# Cysteine-rich protein 2 (CRIP2) in Equus caballus

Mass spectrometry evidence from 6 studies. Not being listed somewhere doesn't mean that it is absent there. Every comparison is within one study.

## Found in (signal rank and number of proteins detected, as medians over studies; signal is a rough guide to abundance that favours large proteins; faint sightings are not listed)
- right atrium: #180 of 3000 (1 study)
- deep digital flexor tendon: #210 of 3900 (1 study)
- superficial digital flexor tendon: #230 of 4600 (1 study)
- left ventricle: #190 of 2700 (1 study)
- common digital extensor tendon: #230 of 3800 (1 study)
- left atrium: #270 of 2800 (2 studies, 170 to 370)
- myofibroblasts: #300 of 3200 (1 study)
- articular cartilage: #1600 of 3000 (1 study)
- endometrium: #1400 of 2000 (1 study)